Pseudomonas putida PP_5207 (ABC transporter, ATP-binding protein/permease protein, putative)

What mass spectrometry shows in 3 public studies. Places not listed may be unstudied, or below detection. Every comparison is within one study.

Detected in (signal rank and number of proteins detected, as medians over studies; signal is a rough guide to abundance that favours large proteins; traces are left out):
  cultured cells [no. 1200 of 1900 (3 studies, 1100 to 1300)]

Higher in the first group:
  Pseudomonas putida KT2440 wild-type strain cultures | glucose with acetate vs glucose alone | 6.6× (n=3)

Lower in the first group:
  engineered Pseudomonas putida KT2440 strain 2162 cells | gacA deletion vs parent strain | 7.7× (n=4)